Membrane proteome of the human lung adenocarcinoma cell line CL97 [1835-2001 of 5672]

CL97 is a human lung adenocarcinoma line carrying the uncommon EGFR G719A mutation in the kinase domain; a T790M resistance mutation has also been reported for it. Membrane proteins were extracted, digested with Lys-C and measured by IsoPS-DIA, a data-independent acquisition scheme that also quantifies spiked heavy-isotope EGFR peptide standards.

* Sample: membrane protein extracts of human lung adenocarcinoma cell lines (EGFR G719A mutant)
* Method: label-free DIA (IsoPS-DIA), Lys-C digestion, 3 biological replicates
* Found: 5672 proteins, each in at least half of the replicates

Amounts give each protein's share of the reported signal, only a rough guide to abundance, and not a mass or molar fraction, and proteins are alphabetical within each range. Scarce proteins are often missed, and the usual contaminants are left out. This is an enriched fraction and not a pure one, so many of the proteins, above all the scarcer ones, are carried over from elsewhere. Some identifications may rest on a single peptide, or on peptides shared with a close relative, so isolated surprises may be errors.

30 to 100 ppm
* Alanine--tRNA ligase, cytoplasmic (AARS1)  annotated in: cytoplasm and nucleus
* Cytoplasmic aconitate hydratase (ACO1)  annotated in: cytoplasm and cytosol
* Low molecular weight phosphotyrosine protein phosphatase (ACP1)  annotated in: cytoplasm
* 1-acyl-sn-glycerol-3-phosphate acyltransferase epsilon (AGPAT5)  annotated in: endoplasmic reticulum and nucleus
* Retinaldehyde dehydrogenase 3 (ALDH1A3)  annotated in: cytoplasm
* UDP-N-acetylglucosamine transferase subunit ALG14 (ALG14)  annotated in: endoplasmic reticulum
* Arfaptin-1 (ARFIP1)  annotated in: Golgi
* Armadillo repeat-containing protein 1 (ARMC1)  annotated in: cytoplasm and mitochondrion
* ATP synthase peripheral stalk subunit OSCP, mitochondrial (ATP5PO)  annotated in: mitochondrion
* Probable phospholipid-transporting ATPase IIB (ATP9B)  annotated in: Golgi
* Butyrophilin subfamily 2 member A1 (BTN2A1)  annotated in: membrane
* Carbonic anhydrase 12 (CA12)  annotated in: membrane and cell membrane
* Calcium/calmodulin-dependent protein kinase type II subunit delta (CAMK2D)  annotated in: cell membrane and sarcolemma
* Mitochondrial potassium channel (CCDC51)  annotated in: mitochondrion
* Monocyte differentiation antigen CD14 (CD14)  annotated in: cell membrane and secreted
* B-cell receptor CD22 (CD22)  annotated in: cell membrane
* Cadherin-11 (CDH11)  annotated in: cell membrane
* Threonylcarbamoyladenosine tRNA methylthiotransferase (CDKAL1)  annotated in: endoplasmic reticulum
* Cilia- and flagella-associated protein 74 (CFAP74)  annotated in: cytoplasm and cytoskeleton
* Cofilin-2 (CFL2)  annotated in: nucleus and cytoplasm
* Chromatin target of PRMT1 protein (CHTOP)  annotated in: nucleus and nucleolus
* Chloride intracellular channel protein 4 (CLIC4)  annotated in: cytoplasm and cytoskeleton
* Cytochrome c oxidase assembly protein COX11, mitochondrial (COX11)  annotated in: mitochondrion
* Copine-2 (CPNE2)  annotated in: cytoplasm and nucleus
* Copine-3 (CPNE3)  annotated in: nucleus and cytoplasm
* Casein kinase I isoform gamma-3 (CSNK1G3)  annotated in: cytoplasm
* Cathepsin S (CTSS)  annotated in: lysosome and secreted
* Plasma membrane ascorbate-dependent reductase CYBRD1 (CYBRD1)  annotated in: cell membrane and apical cell membrane
* Dynactin subunit 1 (DCTN1)  annotated in: cytoplasm and cytoskeleton
* ATP-dependent RNA helicase DDX54 (DDX54)  annotated in: nucleus and nucleolus
* Protein diaphanous homolog 1 (DIAPH1)  annotated in: cell membrane and cell projection
* Disco-interacting protein 2 homolog A (DIP2A)  annotated in: cell membrane and mitochondrion
* Disks large homolog 3 (DLG3)
* Dynamin-2 (DNM2)  annotated in: cytoplasm and cytoskeleton
* Enoyl-CoA delta isomerase 2 (ECI2)  annotated in: mitochondrion and peroxisome
* Eukaryotic translation initiation factor 1A, Y-chromosomal (EIF1AY/EIF1AX)  annotated in: cytoplasm
* Eukaryotic translation initiation factor 2 subunit 3 (EIF2S3)  annotated in: cytoplasm and cytosol
* Elongin-B (ELOB)  annotated in: nucleus
* Exocyst complex component 5 (EXOC5)  annotated in: cytoplasm and midbody
* Protein FAM3A (FAM3A)  annotated in: secreted
* Phenylalanine--tRNA ligase beta subunit (FARSB)  annotated in: cytoplasm
* Protocadherin Fat 1 (FAT1)  annotated in: cell membrane and nucleus
* Squalene synthase (FDFT1)  annotated in: endoplasmic reticulum
* Fumarate hydratase, mitochondrial (FH)  annotated in: mitochondrion and cytoplasm
* Formin-like protein 2 (FMNL2)  annotated in: cytoplasm
* Formin-binding protein 1-like (FNBP1L)  annotated in: cytoplasm and cytoskeleton
* Tyrosine-protein kinase FRK (FRK)  annotated in: cytoplasm and nucleus
* Cyclin-G-associated kinase (GAK)  annotated in: cytoplasm and perinuclear region
* Lysosomal acid glucosylceramidase (GBA1)  annotated in: lysosome
* Golgi-specific brefeldin A-resistance guanine nucleotide exchange factor 1 (GBF1)  annotated in: Golgi and endoplasmic reticulum
* Glutamate--cysteine ligase catalytic subunit (GCLC)
* Glutamate--cysteine ligase regulatory subunit (GCLM)
* Golgin subfamily A member 7 (GOLGA7)  annotated in: Golgi
* Glycogenin-1 (GYG1)  annotated in: cytoplasm and nucleus
* Histidine--tRNA ligase, cytoplasmic (HARS1)  annotated in: cytoplasm
* Hepatoma-derived growth factor (HDGF)  annotated in: nucleus and cytoplasm
* E3 ubiquitin-protein ligase HUWE1 (HUWE1)  annotated in: cytoplasm and nucleus
* Isocitrate dehydrogenase [NADP] cytoplasmic (IDH1)  annotated in: cytoplasm and cytosol
* Isocitrate dehydrogenase [NAD] subunit alpha, mitochondrial (IDH3A)  annotated in: mitochondrion
* Inhibitor of nuclear factor kappa-B kinase subunit beta (IKBKB)  annotated in: cytoplasm and nucleus
* Immortalization up-regulated protein (IMUP)  annotated in: nucleus
* Lysine--tRNA ligase (KARS1)  annotated in: cytoplasm and cytosol
* BTB/POZ domain-containing protein KCTD14 (KCTD14)
* Kinesin-like protein KIF14 (KIF14)  annotated in: nucleus and cytoplasm
* Glutathione S-transferase LANCL1 (LANCL1)  annotated in: cytoplasm and cell membrane
* LHFPL tetraspan subfamily member 2 protein (LHFPL2)  annotated in: membrane
* G-protein coupled receptor-associated protein LMBRD2 (LMBRD2)  annotated in: cell membrane
* Lamin-B2 (LMNB2)  annotated in: nucleus
* Lysophospholipid acyltransferase LPCAT4 (LPCAT4)  annotated in: endoplasmic reticulum
* Tumor necrosis factor receptor superfamily member 3 (LTBR)  annotated in: membrane
* Putative RNA-binding protein Luc7-like 1 (LUC7L)
* Microtubule-associated protein 4 (MAP4)  annotated in: cytoplasm and cytoskeleton
* E3 ubiquitin-protein ligase MARCHF5 (MARCHF5)  annotated in: mitochondrion and endoplasmic reticulum
* Matrin-3 (MATR3)  annotated in: nucleus
* MICOS complex subunit MIC13 (MICOS13)  annotated in: mitochondrion
* Small ribosomal subunit protein uS7m (MRPS7)  annotated in: mitochondrion
* mRNA turnover protein 4 homolog (MRTO4)  annotated in: nucleus and nucleolus
* Cytochrome b (MT-CYB)  annotated in: mitochondrion
* Metastasis-associated protein MTA2 (MTA2)  annotated in: nucleus
* Translation initiation factor IF-2, mitochondrial (MTIF2)  annotated in: mitochondrion
* Translation initiation factor IF-3, mitochondrial (MTIF3)  annotated in: mitochondrion
* NBAS subunit of NRZ tethering complex (NBAS)  annotated in: cytoplasm and endoplasmic reticulum
* NADH dehydrogenase [ubiquinone] 1 alpha subcomplex subunit 11 (NDUFA11)  annotated in: mitochondrion
* NADH dehydrogenase [ubiquinone] 1 beta subcomplex subunit 4 (NDUFB4)  annotated in: mitochondrion
* NADH dehydrogenase [ubiquinone] 1 beta subcomplex subunit 5, mitochondrial (NDUFB5)  annotated in: mitochondrion
* NIPA-like protein 2 (NIPAL2)  annotated in: membrane
* Neurogenic locus notch homolog protein 2 (NOTCH2)  annotated in: cell membrane and nucleus
* Neuropilin-1 (NRP1)  annotated in: secreted and mitochondrion
* Nuclear pore complex protein Nup107 (NUP107)  annotated in: nucleus and nuclear pore complex
* Optic atrophy 3 protein (OPA3)  annotated in: mitochondrion
* Peptidyl-glycine alpha-amidating monooxygenase (PAM)  annotated in: cytoplasmic vesicle and secretory vesicle membrane
* Poly(A)-specific ribonuclease PARN (PARN)  annotated in: nucleus and cytoplasm
* Peroxisomal membrane protein PEX13 (PEX13)  annotated in: peroxisome
* Phospholipase A and acyltransferase 3 (PLAAT3)  annotated in: cell membrane and cytoplasm
* 5'-3' exonuclease PLD3 (PLD3)  annotated in: endoplasmic reticulum and lysosome
* Pleckstrin homology domain-containing family H member 3 (PLEKHH3)
* Phospholipid phosphatase 1 (PLPP1)  annotated in: cell membrane and apical cell membrane
* Pinin (PNN)  annotated in: nucleus and cell junction
* Protein O-linked-mannose beta-1,2-N-acetylglucosaminyltransferase 1 (POMGNT1)  annotated in: Golgi
* Protein kinase C beta type (PRKCB)  annotated in: cytoplasm and nucleus
* Ribose-phosphate pyrophosphokinase 2 (PRPS2)
* Proteasome subunit alpha type-4 (PSMA4)  annotated in: cytoplasm and nucleus
* Proteasome subunit alpha type-6 (PSMA6)  annotated in: cytoplasm and nucleus
* 26S proteasome regulatory subunit 10B (PSMC6)  annotated in: cytoplasm and nucleus
* 26S proteasome non-ATPase regulatory subunit 2 (PSMD2)
* 26S proteasome non-ATPase regulatory subunit 3 (PSMD3)
* Phosphatidylserine synthase 1 (PTDSS1)  annotated in: endoplasmic reticulum
* Protein tyrosine phosphatase type IVA 1 (PTP4A1)  annotated in: cell membrane and early endosome
* Receptor-type tyrosine-protein phosphatase F (PTPRF)  annotated in: membrane
* Peroxisomal membrane protein 2 (PXMP2)  annotated in: peroxisome
* Glutaminyl-peptide cyclotransferase-like protein (QPCTL)  annotated in: Golgi
* Receptor expression-enhancing protein 4 (REEP4)  annotated in: endoplasmic reticulum
* Inactive rhomboid protein 1 (RHBDF1)  annotated in: endoplasmic reticulum and Golgi
* Rho-associated protein kinase 2 (ROCK2)  annotated in: cytoplasm and cell membrane
* Large ribosomal subunit protein eL42 (RPL36A)  annotated in: cytoplasm
* Ribosomal protein eS27-like (RPS27L)
* Ribosome biogenesis regulatory protein homolog (RRS1)  annotated in: nucleus and nucleolus
* RING finger and SPRY domain-containing protein 1 (RSPRY1)  annotated in: secreted
* Ras suppressor protein 1 (RSU1)
* Protein S100-A11 (S100A11)  annotated in: cytoplasm and nucleus
* Serine--tRNA ligase, cytoplasmic (SARS1)  annotated in: cytoplasm and nucleus
* Stromal cell-derived factor 2 (SDF2)  annotated in: secreted
* Epidermal retinol dehydrogenase 2 (SDR16C5)  annotated in: endoplasmic reticulum
* Protein transport protein Sec23A (SEC23A)  annotated in: cytoplasmic vesicle and copii-coated vesicle membrane
* Protein transport protein Sec24A (SEC24A)  annotated in: cytoplasmic vesicle and copii-coated vesicle membrane
* Protein transport protein Sec24D (SEC24D)  annotated in: cytoplasmic vesicle and copii-coated vesicle membrane
* Protein sel-1 homolog 1 (SEL1L)  annotated in: endoplasmic reticulum
* Splicing factor 3A subunit 2 (SF3A2)  annotated in: nucleus
* Pulmonary surfactant-associated protein B (SFTPB)  annotated in: secreted and extracellular space
* Sideroflexin-4 (SFXN4)  annotated in: mitochondrion
* S-phase kinase-associated protein 1 (SKP1)
* Zinc transporter ZIP6 (SLC39A6)  annotated in: cell membrane and cell projection
* Mitochondrial sodium/calcium exchanger protein (SLC8B1)  annotated in: mitochondrion
* Solute carrier organic anion transporter family member 4A1 (SLCO4A1)  annotated in: cell membrane
* SAFB-like transcription modulator (SLTM)  annotated in: nucleus
* Ribosome biogenesis protein SLX9 homolog (SLX9)  annotated in: nucleus and nucleolus
* SWI/SNF-related matrix-associated actin-dependent regulator of chromatin subfamily A member 1 (SMARCA1)  annotated in: nucleus and chromosome
* Structural maintenance of chromosomes protein 1A (SMC1A)  annotated in: nucleus and chromosome
* Small integral membrane protein 8 (SMIM8)  annotated in: membrane
* U5 small nuclear ribonucleoprotein 40 kDa protein (SNRNP40)  annotated in: nucleus
* Sorting nexin-13 (SNX13)  annotated in: early endosome membrane
* Sorbitol dehydrogenase (SORD)  annotated in: mitochondrion and cell projection
* Serine/arginine-rich splicing factor 6 (SRSF6)  annotated in: nucleus
* Single-stranded DNA-binding protein, mitochondrial (SSBP1)  annotated in: mitochondrion
* Suppressor of tumorigenicity 7 protein (ST7)  annotated in: membrane
* Serine/threonine-protein kinase 16 (STK16)  annotated in: cytoplasm and perinuclear region
* Small ubiquitin-related modifier 3 (SUMO3/SUMO2/SUMO4)  annotated in: cytoplasm and nucleus
* Threonine--tRNA ligase 1, cytoplasmic (TARS1)  annotated in: cytoplasm
* Tight junction protein 1 (TJP1)  annotated in: cell membrane and cell junction
* Dolichyl-diphosphooligosaccharide--protein glycosyltransferase subunit TMEM258 (TMEM258)  annotated in: membrane and endoplasmic reticulum
* Mechanosensitive cation channel TMEM63A (TMEM63A)  annotated in: lysosome and early endosome membrane
* Thioredoxin-related transmembrane protein 4 (TMX4)  annotated in: nucleus and endoplasmic reticulum
* Tumor necrosis factor alpha-induced protein 2 (TNFAIP2)
* DNA topoisomerase 2-alpha (TOP2A)  annotated in: cytoplasm and nucleus
* Triple functional domain protein (TRIO)  annotated in: cytoplasm and cell projection
* Tetraspanin-9 (TSPAN9)  annotated in: membrane
* NEDD8-conjugating enzyme Ubc12 (UBE2M)
* Uridine 5'-monophosphate synthase (UMPS)
* Cytochrome b-c1 complex subunit 8 (UQCRQ)  annotated in: mitochondrion
* Ubiquitin carboxyl-terminal hydrolase 9X (USP9X)  annotated in: cytoplasm and cytosol
* Uronyl 2-sulfotransferase (UST)  annotated in: Golgi
* Vezatin (VEZT)  annotated in: cell membrane and cell projection
* Very low-density lipoprotein receptor (VLDLR)  annotated in: cell membrane and membrane
* Vacuolar protein sorting-associated protein 26A (VPS26A)  annotated in: cytoplasm and endosome membrane
* PAT complex subunit Asterix (WDR83OS)  annotated in: endoplasmic reticulum
* Palmitoyltransferase ZDHHC20 (ZDHHC20)  annotated in: Golgi and cell membrane
* Palmitoyltransferase ZDHHC7 (ZDHHC7)  annotated in: Golgi